PP_0817 (Aminotransferase, class I), Pseudomonas putida

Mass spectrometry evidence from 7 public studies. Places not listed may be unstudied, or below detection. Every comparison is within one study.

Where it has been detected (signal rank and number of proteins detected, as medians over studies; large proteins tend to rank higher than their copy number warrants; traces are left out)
cultured cells	#280 of 1800 (7 studies, 160 to 370)

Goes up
Pseudomonas putida KT2440 wild-type strain cultures | glucose with acetate vs glucose alone | 1.6-fold (n=3)
genome-reduced Pseudomonas putida KT2440 SEM1.4 cells grown on acetate minimal medium | acetate-evolved clone vs parental strain, both grown in 100 mM acetate | 1.7-fold (n=4)